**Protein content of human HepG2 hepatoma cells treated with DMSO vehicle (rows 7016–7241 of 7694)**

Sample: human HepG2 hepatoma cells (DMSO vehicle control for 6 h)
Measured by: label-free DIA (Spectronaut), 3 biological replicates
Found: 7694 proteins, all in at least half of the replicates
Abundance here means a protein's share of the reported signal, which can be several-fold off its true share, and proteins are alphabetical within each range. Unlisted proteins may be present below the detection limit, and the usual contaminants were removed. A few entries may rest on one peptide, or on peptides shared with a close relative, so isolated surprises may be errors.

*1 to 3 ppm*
gene name	name
ACBD6	Acyl-CoA-binding domain-containing protein 6
ADAT1	tRNA-specific adenosine deaminase 1
AFTPH	Aftiphilin
AHDC1	Transcription factor Gibbin
AMBRA1	Activating molecule in BECN1-regulated autophagy protein 1
AMN	Protein amnionless
AMOTL2	Angiomotin-like protein 2
ANGEL1	Protein angel homolog 1
ANTXR1	Anthrax toxin receptor 1
ARHGEF17	Rho guanine nucleotide exchange factor 17
ARL13B	ADP-ribosylation factor-like protein 13B
ASB7	Ankyrin repeat and SOCS box protein 7
ASPHD1	Aspartate beta-hydroxylase domain-containing protein 1
ATF6	Cyclic AMP-dependent transcription factor ATF-6 alpha
ATF7IP2	Activating transcription factor 7-interacting protein 2
ATG14	Beclin 1-associated autophagy-related key regulator
ATP13A3	Polyamine-transporting ATPase 13A3
ATRIP	ATR-interacting protein
B3GNT2	N-acetyllactosaminide beta-1,3-N-acetylglucosaminyltransferase 2
BAG1	BAG family molecular chaperone regulator 1
BARD1	BRCA1-associated RING domain protein 1
BCL2L11	Bcl-2-like protein 11
BHLHA15	Class A basic helix-loop-helix protein 15
BIN3	Bridging integrator 3
BLOC1S3	Biogenesis of lysosome-related organelles complex 1 subunit 3
BNIP3	BCL2/adenovirus E1B 19 kDa protein-interacting protein 3
BRF1	Transcription factor IIIB 90 kDa subunit
BSDC1	BSD domain-containing protein 1
C11orf52	Uncharacterized protein C11orf52
CAMSAP2	Calmodulin-regulated spectrin-associated protein 2
CARD9	Caspase recruitment domain-containing protein 9
CCDC126	Coiled-coil domain-containing protein 126
CCDC138	Coiled-coil domain-containing protein 138
CDK19	Cyclin-dependent kinase 19
CDK5RAP2	CDK5 regulatory subunit-associated protein 2
CDKN2A	Cyclin-dependent kinase inhibitor 2A
CEBPG	CCAAT/enhancer-binding protein gamma
CENPH	Centromere protein H
CEP170B	Centrosomal protein of 170 kDa protein B
CEP76	Centrosomal protein of 76 kDa
CHADL	Chondroadherin-like protein
CHCHD4	Mitochondrial intermembrane space import and assembly protein 40
CHML	Rab proteins geranylgeranyltransferase component A 2
CHTF8	Chromosome transmission fidelity protein 8 homolog
CISD3	CDGSH iron-sulfur domain-containing protein 3, mitochondrial
CLEC16A	Protein CLEC16A
CLK4	Dual specificity protein kinase CLK4
CLN8	Protein CLN8
CNEP1R1	Nuclear envelope phosphatase-regulatory subunit 1
COL6A3	Collagen alpha-3(VI) chain
COL9A3	Collagen alpha-3(IX) chain
COQ10A	Coenzyme Q-binding protein COQ10 homolog A, mitochondrial
COX18	Cytochrome c oxidase assembly protein COX18, mitochondrial
CPTP	Ceramide-1-phosphate transfer protein
CSNK1G3	Casein kinase I isoform gamma-3
CSRP2	Cysteine and glycine-rich protein 2
CTAGE8/CTAGE4	cTAGE family member 8
CYP8B1	7-alpha-hydroxycholest-4-en-3-one 12-alpha-hydroxylase
DOHH	Deoxyhypusine hydroxylase
DUSP14	Dual specificity protein phosphatase 14
DYNLT3	Dynein light chain Tctex-type 3
EEF2KMT	Protein-lysine N-methyltransferase EEF2KMT
ENTPD7	Ectonucleoside triphosphate diphosphohydrolase 7
ENTPD8	Ectonucleoside triphosphate diphosphohydrolase 8
EPC1	Enhancer of polycomb homolog 1
EPC2	Enhancer of polycomb homolog 2
ERICH1	Glutamate-rich protein 1
ERO1B	ERO1-like protein beta
ESRRA	Steroid hormone receptor ERR1
EVI5	Ecotropic viral integration site 5 protein homolog
EXOC3L4	Exocyst complex component 3-like protein 4
FAM210B	Protein FAM210B, mitochondrial
FAM222B	Protein FAM222B
FBXL15	F-box/LRR-repeat protein 15
FBXL3	F-box/LRR-repeat protein 3
FBXO45	F-box/SPRY domain-containing protein 1
FCHSD1	F-BAR and double SH3 domains protein 1
FERRY3	Ferry endosomal RAB5 effector complex subunit 3
FHL3	Four and a half LIM domains protein 3
FOXJ3	Forkhead box protein J3
FOXRED2	FAD-dependent oxidoreductase domain-containing protein 2
GABPB1	GA-binding protein subunit beta-1
GPCPD1	Glycerophosphocholine phosphodiesterase GPCPD1
GPN2	GPN-loop GTPase 2
GTF3C6	General transcription factor 3C polypeptide 6
GTPBP2	GTP-binding protein 2
HAPSTR1	HUWE1-associated protein modifying stress responses 1
HDAC10	Polyamine deacetylase HDAC10
HEXD	Hexosaminidase D
HMG20B	SWI/SNF-related matrix-associated actin-dependent regulator of chromatin subfamily E member 1-related
IFRD1	Interferon-related developmental regulator 1
INPP5K	Inositol polyphosphate 5-phosphatase K
JAK2	Tyrosine-protein kinase JAK2
JUN	Transcription factor Jun
KATNAL1	Katanin p60 ATPase-containing subunit A-like 1
KBTBD8	Kelch repeat and BTB domain-containing protein 8
KCNAB2	Voltage-gated potassium channel subunit beta-2
KDELR3	ER lumen protein-retaining receptor 3
KDM4C	Lysine-specific demethylase 4C
KDM5A	Lysine-specific demethylase 5A
KIF14	Kinesin-like protein KIF14
KLF13	Krueppel-like factor 13
KLF16	Krueppel-like factor 16
KLHL12	Kelch-like protein 12
KLHL7	Kelch-like protein 7
LDLRAP1	Low density lipoprotein receptor adapter protein 1
LGR5	Leucine-rich repeat-containing G-protein coupled receptor 5
LIAS	Lipoyl synthase, mitochondrial
LIPT1	Lipoyl amidotransferase LIPT1, mitochondrial
LMBRD1	Lysosomal cobalamin transport escort protein LMBD1
LRCH1	Leucine-rich repeat and calponin homology domain-containing protein 1
LRRC14	Leucine-rich repeat-containing protein 14
LRRC28	Leucine-rich repeat-containing protein 28
LZTR1	Leucine-zipper-like transcriptional regulator 1
MAB21L4	Protein mab-21-like 4
MAPKAP1	Target of rapamycin complex 2 subunit MAPKAP1
MEF2D	Myocyte-specific enhancer factor 2D
MICA	MHC class I polypeptide-related sequence A
MLX	Max-like protein X
MMAA	Methylmalonic aciduria type A protein, mitochondrial
MROH1	Maestro heat-like repeat-containing protein family member 1
MSL2	E3 ubiquitin-protein ligase MSL2
MT1F	Metallothionein-1F
MTMR9	Myotubularin-related protein 9
MVB12A	Multivesicular body subunit 12A
MYC	Myc proto-oncogene protein
MYRF	Myelin regulatory factor
NAALAD2	N-acetylated-alpha-linked acidic dipeptidase 2
NAALADL1	Aminopeptidase NAALADL1
NDUFAF6	NADH dehydrogenase (ubiquinone) complex I, assembly factor 6
NFATC3	Nuclear factor of activated T-cells, cytoplasmic 3
NSMAF	Protein FAN
OAF	Out at first protein homolog
PACS2	Phosphofurin acidic cluster sorting protein 2
PALB2	Partner and localizer of BRCA2
PAN2	PAN2-PAN3 deadenylation complex catalytic subunit PAN2
PARP9	Protein mono-ADP-ribosyltransferase PARP9
PET117	Protein PET117 homolog, mitochondrial
PEX5	Peroxisomal targeting signal 1 receptor
PGK2	Phosphoglycerate kinase 2
PIBF1	Progesterone-induced-blocking factor 1
PLEKHA3	Pleckstrin homology domain-containing family A member 3
PLEKHG3	Pleckstrin homology domain-containing family G member 3
PMF1	Polyamine-modulated factor 1
POM121	Nuclear envelope pore membrane protein POM 121
PPP1R2	Protein phosphatase inhibitor 2
PRR5	Proline-rich protein 5
PTGFRN	Prostaglandin F2 receptor negative regulator
PTGR2	Prostaglandin reductase 2
RAD9A	Cell cycle checkpoint control protein RAD9A
RAPGEF1	Rap guanine nucleotide exchange factor 1
RFFL	E3 ubiquitin-protein ligase rififylin
RFX3	Transcription factor RFX3
RFX7	DNA-binding protein RFX7
RIN3	Ras and Rab interactor 3
RINL	Ras and Rab interactor-like protein
RLIG1	RNA ligase 1
RNF146	E3 ubiquitin-protein ligase RNF146
RRAS	Ras-related protein R-Ras
RSRP1	Arginine/serine-rich protein 1
RUFY2	RUN and FYVE domain-containing protein 2
RUFY3	Protein RUFY3
S100A10	Protein S100-A10
SAMD4B	Protein Smaug homolog 2
SASS6	Spindle assembly abnormal protein 6 homolog
SBF2	Myotubularin-related protein 13
SCMH1	Polycomb protein SCMH1
SECISBP2L	Selenocysteine insertion sequence-binding protein 2-like
SELENOK	Selenoprotein K
SENP2	Sentrin-specific protease 2
SETD9	SET domain-containing protein 9
SFMBT1	Scm-like with four MBT domains protein 1
SHQ1	Protein SHQ1 homolog
SIAE	Sialate O-acetylesterase
SIRT7	NAD-dependent protein deacetylase sirtuin-7
SIX4	Homeobox protein SIX4
SKA1	SKA complex subunit 1
SLC12A1	Solute carrier family 12 member 1
SLC13A3	Na(+)/dicarboxylate cotransporter 3
SLC35D2	Nucleotide sugar transporter SLC35D2
SLC38A9	Neutral amino acid transporter 9
SLC39A6	Zinc transporter ZIP6
SLC41A3	Solute carrier family 41 member 3
SLC4A7	Sodium bicarbonate cotransporter 3
SLC9A8	Sodium/hydrogen exchanger 8
SLCO2B1	Solute carrier organic anion transporter family member 2B1
SMPD2	Sphingomyelin phosphodiesterase 2
SNRK	SNF-related serine/threonine-protein kinase
SNRNP35	U11/U12 small nuclear ribonucleoprotein 35 kDa protein
SP2	Transcription factor Sp2
SPG11	Spatacsin
SPRY1	Protein sprouty homolog 1
STK33	Serine/threonine-protein kinase 33
STX10	Syntaxin-10
SYTL1	Synaptotagmin-like protein 1
TAF1A	TATA box-binding protein-associated factor RNA polymerase I subunit A
TAF5L	TAF5-like RNA polymerase II p300/CBP-associated factor-associated factor 65 kDa subunit 5L
TANC1	Protein TANC1
TBX2	T-box transcription factor TBX2
TMEM120B	Transmembrane protein 120B
TMEM260	Protein O-mannosyl-transferase TMEM260
TMEM59	Transmembrane protein 59
TMEM86B	Lysoplasmalogenase TMEM86B
TMEM87B	Transmembrane protein 87B
TOMM7	Mitochondrial import receptor subunit TOM7 homolog
TOR3A	Torsin-3A
TRAF7	E3 ubiquitin-protein ligase TRAF7
TRIB3	Tribbles homolog 3
TUBGCP5	Gamma-tubulin complex component 5
TXNL4B	Thioredoxin-like protein 4B
TXNRD3	Thioredoxin reductase 3
UBL3	Ubiquitin-like protein 3
UBN1	Ubinuclein-1
ULK1	Serine/threonine-protein kinase ULK1
UNC50	Protein unc-50 homolog
VEZT	Vezatin
VGLL4	Transcription cofactor vestigial-like protein 4
WDFY3	WD repeat and FYVE domain-containing protein 3
YAF2	YY1-associated factor 2
ZFP3	Zinc finger protein 3 homolog
ZMYM6	Zinc finger MYM-type protein 6
ZNF436	Zinc finger protein 436
ZNF460	Zinc finger protein 460
ZNF580	Zinc finger protein 580
ZNF703	Zinc finger protein 703
ZNHIT2	Zinc finger HIT domain-containing protein 2